## Bacillus subtilis ynfE (Uncharacterized protein YnfE)

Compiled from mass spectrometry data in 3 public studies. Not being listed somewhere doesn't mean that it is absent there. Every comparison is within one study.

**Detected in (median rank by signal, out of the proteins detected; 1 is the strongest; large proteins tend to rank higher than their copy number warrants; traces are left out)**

• spores and germinating cells  rank 320 of 1500 (1 study)
• spores  rank 840 of 1300 (1 study)
• cultured cells  rank 830 of 1200 (1 study)